TGFB1 stimulation and the secretome of c-Rel knockout mouse hepatocytes

Primary hepatocytes from c-Rel knockout mice were stimulated with TGFB1 or left untreated, and the proteins in their conditioned medium were compared. c-Rel is an NF-κB family transcription factor that the study links to fibrotic reprogramming of liver cells.

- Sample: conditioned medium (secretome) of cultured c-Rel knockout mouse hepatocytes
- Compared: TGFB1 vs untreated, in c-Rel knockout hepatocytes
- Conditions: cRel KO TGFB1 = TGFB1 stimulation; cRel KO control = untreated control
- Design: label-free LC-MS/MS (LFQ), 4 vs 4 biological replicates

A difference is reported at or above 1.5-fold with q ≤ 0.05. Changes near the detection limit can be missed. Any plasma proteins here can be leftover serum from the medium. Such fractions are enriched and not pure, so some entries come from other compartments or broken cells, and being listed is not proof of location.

Of 1124 proteins tested, 16 were higher and 11 lower in “cRel KO TGFB1” than in “cRel KO control”.

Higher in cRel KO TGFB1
- Plasminogen activator inhibitor 1 (Serpine1) — 9.3-fold, 4/4 agree
- Bone morphogenetic protein 1 (Bmp1) — 6.1-fold, 4/4 agree
- 14-3-3 protein sigma (Sfn) — 3.9-fold, 4/4 agree
- Coactosin-like protein (Cotl1) — 3.8-fold, 4/4 agree
- Adenylosuccinate synthetase isozyme 1 (Adss1) — 3.2-fold, 4/4 agree
- Tenascin (Tnc) — 3.1-fold, 4/4 agree
- Filamin-C (Flnc) — 3.1-fold, 4/4 agree
- Thrombospondin-1 (Thbs1) — 2.8-fold, 4/4 agree
- Proteoglycan 4 (Prg4) — 2.7-fold, 4/4 agree
- Retinol-binding protein 1 (Rbp1) — 2.6-fold, 4/4 agree
- Phosphopentomutase (Pgm2) — 2.1-fold, 4/4 agree
- Ferritin light chain 1 (Ftl1) — 1.9-fold, 4/4 agree
- Glutathione S-transferase omega-1 (Gsto1) — 1.8-fold, 4/4 agree

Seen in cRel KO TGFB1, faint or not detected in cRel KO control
- Protein-lysine 6-oxidase (Lox) — 4/4 replicates
- Glutathione peroxidase 3 (Gpx3) — 4/4 replicates
- Gelsolin (Gsn) — 4/4 replicates

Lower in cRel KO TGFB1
- Complement C3 (C3) — 5.5-fold, 4/4 agree
- Complement factor B (Cfb) — 4.4-fold, 4/4 agree
- Ceruloplasmin (Cp) — 3.4-fold, 4/4 agree
- Ezrin (Ezr) — 3.2-fold, 4/4 agree
- Mannose-binding protein C (Mbl2) — 2.9-fold, 4/4 agree
- Plasma protease C1 inhibitor (Serping1) — 2.1-fold, 4/4 agree
- Insulin-like growth factor-binding protein 3 (Igfbp3) — 2-fold, 4/4 agree
- Glutathione S-transferase A4 (Gsta4) — 1.8-fold, 4/4 agree
- Glutathione S-transferase A1 (Gsta1/Gsta2) — 1.8-fold, 4/4 agree
- Aldehyde dehydrogenase 1A1 (Aldh1a1) — 1.7-fold, 4/4 agree
- UDP-glucose 6-dehydrogenase (Ugdh) — 1.6-fold, 4/4 agree

Even without c-Rel, TGFB1 raises PAI-1, BMP1, tenascin and thrombospondin-1, and lysyl oxidase and gelsolin were detected only after stimulation. Complement C3, factor B, ceruloplasmin and mannose-binding protein C decline, matching a loss of typical hepatocyte secretory output.